TPD52 Tumor protein D52 in Sus scrofa

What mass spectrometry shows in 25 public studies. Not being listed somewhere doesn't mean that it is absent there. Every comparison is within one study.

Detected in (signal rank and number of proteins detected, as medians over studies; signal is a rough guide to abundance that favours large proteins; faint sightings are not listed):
• ileum	no. 260 of 3300 (1 study)
• pancreatic ductal organoids	no. 450 of 8300 (1 study)
• pancreas	no. 420 of 6500 (2 studies, 360 to 490)
• skeletal muscle	no. 200 of 780 (1 study)
• jejunum	no. 480 of 3500 (1 study)
• stomach pylorus	no. 460 of 3000 (1 study)
• distal colon	no. 760 of 3200 (1 study)
• lung	no. 910 of 4600 (1 study)
• lung lower lobe	no. 960 of 3200 (1 study)
• lung upper lobe	no. 930 of 2900 (1 study)
• jejunum (Sus scrofa domesticus with Porcine epidemic diarrhea virus)	no. 630 of 1300 (1 study)
• endometrium	no. 1300 of 5100 (1 study)
• jejunum	no. 660 of 1300 (1 study)
• caudate nucleus	no. 1300 of 5100 (1 study)
• cerebral cortex	no. 1300 of 4600 (1 study)
• liver	no. 1300 of 3700 (2 studies, 1200 to 1400)
• proximal colon	no. 1500 of 3500 (1 study)
• lung	no. 1700 of 4200 (2 studies, 1400 to 1900)
• longissimus dorsi muscle	no. 1900 of 5100 (1 study)
• kidney	no. 1500 of 3300 (1 study)
• duodenum	no. 1800 of 3500 (1 study)
• stomach fundus	no. 1600 of 2400 (1 study)
• peripheral blood mononuclear cells	no. 1700 of 2800 (1 study)
• left atrium	no. 2400 of 5200 (1 study)
• left ventricle	no. 2500 of 5000 (1 study)
• right atrium	no. 2500 of 5200 (1 study)
• pituitary gland	no. 2800 of 6400 (1 study)
• right ventricle	no. 2600 of 5000 (1 study)
• granulosa cells	no. 2900 of 4300 (1 study)
• anterior pituitary cells	no. 3900 of 6400 (1 study)

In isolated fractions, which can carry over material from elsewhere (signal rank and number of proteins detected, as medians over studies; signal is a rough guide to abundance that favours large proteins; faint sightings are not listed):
• stomach, decellularized extracellular matrix	no. 100 of 660 (1 study)
• small intestine, decellularized extracellular matrix	no. 150 of 730 (1 study)
• kidney, cytosol	no. 220 of 1600 (1 study)
• gastric parietal cells, tubulovesicles	no. 690 of 2400 (1 study)

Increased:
• backfat of Ningxiang barrow pigs; 360 days vs 60 days of age: 1.3x (n=3)
• longissimus dorsi muscle of small-body Lijiang pigs; 6 months vs 0 months old, small-body Lijiang pigs: 1.5x (n=3)